Title: ERI1 exoribonuclease family member 3 (ERI3), Equus caballus

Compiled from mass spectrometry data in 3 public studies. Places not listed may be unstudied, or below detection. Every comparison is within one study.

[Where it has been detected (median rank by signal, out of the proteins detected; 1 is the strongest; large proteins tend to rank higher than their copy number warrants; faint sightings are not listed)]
- articular cartilage [#2100 of 3000 (1 study)]
- common digital extensor tendon [#2400 of 3800 (1 study)]
- superficial digital flexor tendon [#2700 of 4600 (1 study)]
- left ventricle [#3100 of 4500 (1 study)]
- right ventricle [#3100 of 4600 (1 study)]
- right atrium [#3200 of 4800 (1 study)]
- left atrium [#3200 of 4500 (1 study)]